**Phospholipid phosphatase-related protein type 3 (Plppr3) in Mus musculus**

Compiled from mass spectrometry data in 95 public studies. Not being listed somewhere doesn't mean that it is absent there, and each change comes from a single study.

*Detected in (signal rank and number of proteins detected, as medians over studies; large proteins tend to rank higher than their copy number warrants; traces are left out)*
primary neurons: #1200 of 9200 (1 study)
cortical neurons: #1200 of 5500 (7 studies, 910 to 4500)
cultured hippocampal neurons: #1200 of 4400 (1 study)
embryonic cerebral cortex: #1800 of 6200 (2 studies, 1500 to 2000)
hypothalamus: #1900 of 6300 (5 studies, 1200 to 2500)
hippocampal neurons: #2000 of 7300 (2 studies, 1900 to 2200)
olfactory bulb: #2000 of 5200 (2 studies, 1600 to 2300)
striatum: #2200 of 6100 (6 studies, 1700 to 2600)
cerebellum: #2200 of 6000 (3 studies, 2100 to 3100)
frontal cortex: #2200 of 5400 (2 studies, 1300 to 3000)
thalamus: #2900 of 8800 (1 study)
cortico-hippocampal neurons: #2200 of 3800 (1 study)
nucleus accumbens: #2600 of 5400 (1 study)
mixed forebrain culture: #2000 of 3300 (1 study)
cerebral cortex: #2900 of 6500 (8 studies, middle half 2200 to 3400)
brain: #2900 of 6000 (27 studies, middle half 1600 to 3700)
spinal cord: #2900 of 5300 (2 studies, 1900 to 3900)
brainstem: #2800 of 5000 (2 studies, 1900 to 3800)
hippocampus: #3300 of 6700 (12 studies, middle half 2600 to 3800)
corpus callosum: #2900 of 5100 (2 studies, 2500 to 3400)
prefrontal cortex: #3100 of 5600 (4 studies, 1900 to 3400)
cortex: #3500 of 6700 (1 study)
retina: #3400 of 6100 (5 studies, 2400 to 3700)
kidney: #4500 of 8300 (2 studies, 2700 to 6200)
liver: #6200 of 11000 (1 study)

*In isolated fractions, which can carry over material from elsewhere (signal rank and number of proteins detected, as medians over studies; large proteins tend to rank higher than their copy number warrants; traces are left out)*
frontal cortex, synaptosomes: #700 of 3100 (1 study)
cortical neuron neurites, neurites: #920 of 4500 (1 study)
brain, membranes: #980 of 4600 (1 study)
cerebral cortex, synaptoneurosomes: #1900 of 8600 (1 study)
striatum, synaptosomes: #2000 of 7800 (1 study)

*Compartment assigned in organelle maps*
plasma membrane: cortical neurons

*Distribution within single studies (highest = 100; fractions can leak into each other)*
cerebral cortex 100, hippocampus 73, cerebellum 45
brain 100, liver 37, kidney 36
olfactory bulb 100, tectum 97, striatum 84, septum 70, down to cerebellum 16

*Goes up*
neocortex lysate of CD-1 mice; E15.5 vs E14: 3.9-fold (n=3)

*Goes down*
brain of C57BL/6J mice; 4 weeks vs 1 week of age: 3.5-fold (n=9)
cranial motor neurons induced from mouse embryonic stem cells; cyclopiazonic acid (36 h) vs untreated: 1.6-fold (n=2)

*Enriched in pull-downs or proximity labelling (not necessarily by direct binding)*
streptavidin pull-downs from brainstem of adult mice; TH-Cre;Rosa26-TurboID biotinylated-protein pull-down vs wild-type without TurboID: 6.2-fold (n=3)
streptavidin pull-downs of biotinylated proteins from cultured mouse embryonic cortical neurons; Myc-BirA*-TRIM9 deltaRING pull-down vs Myc-BirA* alone: 13-fold (n=2)
streptavidin pull-downs of biotinylated proteins from cultured mouse embryonic cortical neurons; Myc-BirA*-TRIM67 deltaRING pull-down vs Myc-BirA* alone: 9.8-fold (n=2)
biotinylated proteins captured from hippocampal CA1 pyramidal neurons of mice; PSD95 intrabody-TurboID vs control TurboID, AppNL-G-F mice, 1 month: 2.4-fold (n=4)
biotinylated proteins captured from hippocampal CA1 pyramidal neurons of mice; PSD95 intrabody-TurboID vs control TurboID, wild-type mice, 6 months: 3.4-fold (n=4)
biotinylated proteins captured from hippocampal CA1 pyramidal neurons of mice; PSD95 intrabody-TurboID vs control TurboID, AppNL-G-F mice, 6 months: 2.8-fold (n=4)
immunoprecipitates from mouse olfactory bulb extract; anti-α1 IP vs anti-Gria2/3 control IP: 3.4-fold (n=4)

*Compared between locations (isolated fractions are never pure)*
Mus musculus; brain capillary fraction vs whole brain lysate: 5.6-fold lower (n=4)
Mus musculus; isolated brain endothelial cells vs full brain tissue: quantified only in Full brain (n=4)
Mus musculus; cerebellum vs frontal cortex: 4.1-fold lower (n=8)
Mus musculus; dorsal spinal cord vs dorsal root ganglia: quantified only in Spinal cord (n=6)
Mus musculus; kidney vs brain: 2.8-fold lower (n=2)
Mus musculus; liver vs brain: 2.7-fold lower (n=2)